## TG 52:0

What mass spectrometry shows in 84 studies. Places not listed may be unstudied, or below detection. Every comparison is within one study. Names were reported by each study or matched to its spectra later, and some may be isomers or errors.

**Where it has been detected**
- blood plasma (Homo sapiens) [13 studies]
- blood serum (Homo sapiens) [6 studies]
- blood plasma (Mus musculus) [6 studies]
- feces (Homo sapiens) [4 studies]
- liver (Mus musculus) [4 studies]
- retina (Mus musculus) [3 studies]
- sciatic nerve (Mus musculus) [3 studies]
- subcutaneous adipose tissue (Homo sapiens) [2 studies]
- visceral adipose tissue (Homo sapiens) [2 studies]
- Huh-7 Lok cells (Homo sapiens) [2 studies]
- cecal contents (Mus musculus) [2 studies]
- peritoneal macrophages (Mus musculus) [2 studies]
- bone marrow-derived macrophages (Mus musculus) [2 studies]
- kidney (Mus musculus) [2 studies]
- lung airways (Mus musculus) [2 studies]
- blood plasma (Rattus norvegicus) [2 studies]
- feces (microbial community with Homo sapiens) [2 studies]
- eggs (Aedes albopictus) [1 study]
- bulb (Allium sativum) [1 study]
- blood plasma (Bos taurus) [1 study]
- uterine flush (Bos taurus) [1 study]
- follicular fluid (Bos taurus) [1 study]
- duodenum (Canis lupus familiaris) [1 study]
- ileum (Canis lupus familiaris) [1 study]
- fruit (Fragaria x ananassa) [1 study]
- MDA-MB-468 cells (Homo sapiens) [1 study]
- adipocytes (Homo sapiens) [1 study]
- urine (Homo sapiens) [1 study]
- Huh7 cells (Homo sapiens) [1 study]
- GSC 8-11 cells (Homo sapiens) [1 study]
- pancreatic cyst fluid (Homo sapiens) [1 study]
- skeletal muscle (Homo sapiens) [1 study]
- muscle (Homo sapiens) [1 study]
- liver (Homo sapiens) [1 study]
- BT-549 cells (Homo sapiens) [1 study]
- CD4+ T cells (Homo sapiens) [1 study]
- breast milk (Homo sapiens) [1 study]
- prostate (Homo sapiens) [1 study]
- 22Rv1 cells (Homo sapiens) [1 study]
- HCT116 cells (Homo sapiens) [1 study]
- brain organoids (Homo sapiens) [1 study]
- intestinal lumen (Homo sapiens) [1 study]
- stool (Homo sapiens) [1 study]
- HEK293T cells (Homo sapiens) [1 study]
- thyroid (Homo sapiens) [1 study]
- hippocampus (Homo sapiens) [1 study]
- frontal cortex (Homo sapiens) [1 study]
- Hep3B cells (Homo sapiens) [1 study]
- A549 cells (Homo sapiens) [1 study]
- leaf (Lactuca sativa) [1 study]
- fruit (Malus domestica) [1 study]
- proximal small intestine (Mus musculus) [1 study]
- distal small intestine (Mus musculus) [1 study]
- dorsal root ganglion (Mus musculus) [1 study]
- macrophages (Mus musculus) [1 study]
- skeletal muscle (Mus musculus) [1 study]
- cecum (Mus musculus) [1 study]
- cecum (Mus musculus with Bacteroides thetaiotaomicron) [1 study]
- heart (Mus musculus) [1 study]
- MC38 tumor (Mus musculus) [1 study]
- visceral adipose tissue (Mus musculus) [1 study]
- cerebral cortex (Mus musculus) [1 study]
- feces (Mus musculus) [1 study]
- CD4+ T cells (Mus musculus) [1 study]
- portal vein plasma (Mus musculus) [1 study]
- leaf (Ocimum basilicum) [1 study]
- supraspinatus muscle (Rattus norvegicus) [1 study]
- distal colon (Rattus norvegicus) [1 study]
- colon (Rattus norvegicus) [1 study]
- intestinal neoplasm (Rattus norvegicus) [1 study]
- liver (Rattus norvegicus) [1 study]
- gastrocnemius muscle (Rattus norvegicus) [1 study]
- fruit (Solanum lycopersicum) [1 study]

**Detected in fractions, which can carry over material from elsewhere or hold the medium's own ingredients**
- culture medium (Homo sapiens) [1 study]
- frontal cortex, extracellular vesicles (Homo sapiens) [1 study]
- cultured cells, culture medium (Veillonella parvula) [1 study]

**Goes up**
- diabetic (type 1 diabetes) vs non-diabetic, in plasma of 36-week-old non-obese diabetic (NOD) mice: 3x (n=30)
- metabolic syndrome (visit 1) vs control, in blood plasma of adult humans: 1.6x (n=10)
- db/db diabetic vs db/m control, in blood plasma of mice: 2x (n=5)
- high-fat diet with placebo vs chow diet, in plasma of C57BL/6J mice from Jackson Laboratory: 2.1x (n=3)
- high-fat diet with placebo vs chow diet, in plasma of 129S1/SvImJ mice from Jackson Laboratory: 3.4x (n=4)
- high-fat diet with placebo vs chow diet, in plasma of 129S6/SvEvTac mice from Taconic Farms: 3.4x (n=4)
- enteral nutrition diet vs omnivore diet, day 5, in blood plasma of healthy adult volunteers: 1.7x (n=9)
- after meal vs before meal, control low-fat diet, in blood plasma of rats fed a low-fat control diet: 2.3x (n=10)
- high-fat diet vs low-fat control diet, before meal, in blood plasma of rats fed a high-fat diet vs blood plasma of rats fed a low-fat control diet: 9x (n=10)
- high-fat diet vs low-fat control diet, after meal, in blood plasma of rats fed a high-fat diet vs blood plasma of rats fed a low-fat control diet: 4.4x (n=10)
- myriocin vs no myriocin, both on trans-unsaturated high-fat diet, in blood plasma of Ldlr-/- mice fed a high-fat diet enriched in trans unsaturated fatty acids: 3.1x (n=10)
- high fat diet vs control diet, in Chchd10 S55L mutant mice, in serum of 250-day-old female mice: 5.7x (n=6)
- PTEN and TP53 knockout vs wild type, both 1 month old, in human iPSC-derived brain organoids: 2.9x (n=5)
- PTEN, TP53, CDKN2A and CDKN2B knockout vs wild type, both 1 month old, in human iPSC-derived brain organoids: 2.4x (n=5)
- PTEN and TP53 knockout vs wild type, both 4 months old, in human iPSC-derived brain organoids: 3.2x (n=5)
- PTEN, TP53, CDKN2A and CDKN2B knockout vs wild type, both 4 months old, in human iPSC-derived brain organoids: 3.3x (n=5)
- high-fat diet vs control diet, at 24 weeks, in dorsal root ganglia of male C57BL/6 mice: 2.5x (n=10)
- outer layer of 3D spheroid vs 2D monolayer, in human HCT 116 colon carcinoma cells: 3.9x (n=4)
- db/db diabetic vs db/m control, in sciatic nerve of mice: 1.9x (n=5)
- db/db diabetic vs db/m control, in sciatic nerve of mice: 1.7x (n=10)
- 60 days after rotator cuff tear vs before tear, in left supraspinatus muscle of rats: 4.8x (n=5)
- high fat diet vs control diet, in visceral adipose tissue of C57BL/6 mice bearing MC38 tumors: 2.3x (n=5)

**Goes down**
- 1 month vs baseline on the Ornish diet, in plasma of obese postmenopausal breast cancer survivors on the Ornish diet weight-loss program: 1.6x (n=10)
- 6 months vs baseline on the Ornish diet, in plasma of obese postmenopausal breast cancer survivors on the Ornish diet weight-loss program: 1.9x (n=10)
- diet reversal to 10% fat vs continued high-fat diet, at 24 weeks, in blood plasma of male C57BL/6 mice: 2.3x (n=8)
- vegan diet vs omnivore diet, day 5, in blood plasma of healthy adult volunteers: 9.7x (n=9)
- trans vs cis unsaturated high-fat diet, in blood plasma of Ldlr-/- mice fed a high-fat diet enriched in trans unsaturated fatty acids vs blood plasma of Ldlr-/- mice fed a high-fat diet enriched in cis unsaturated fatty acids: 4.8x (n=10)
- eleostearic acid (25 µM, 8 h) vs vehicle, both with non-targeting siRNA, in human BT-549 breast cancer cells: 1.7x (n=3)
- eleostearic acid (25 µM, 8 h) vs vehicle, both with ACSL1 siRNA, in human BT-549 breast cancer cells: 1.6x (n=3)
- Th17 conditions vs no added cytokines, wild type, in in vitro differentiated CD4+ T cells from wild-type C57BL/6 mice: 3x (n=3)
- diet reversal to 10% fat vs continued high-fat diet, at 24 weeks, in dorsal root ganglia of male C57BL/6 mice: 3.1x (n=10)
- diet reversal to 10% fat vs continued high-fat diet, both with streptozotocin, at 24 weeks, in dorsal root ganglia of male C57BL/6 mice: 3.2x (n=10)
- exclusive enteral nutrition diet vs omnivore diet, in stool of healthy adult volunteers: 16x (n=10)
- vegan diet vs omnivore diet, in stool of healthy adult volunteers: 20x (n=8)
- oleic acid (24 h) vs basal medium, in wild-type PNPLA3 cells, in human Hep3B cells expressing wild-type PNPLA3: 2.2x (n=12)
- oleic acid (24 h) vs basal medium, in PNPLA3(I148M) cells, in human Hep3B cells expressing PNPLA3(I148M): 1.5x (n=12)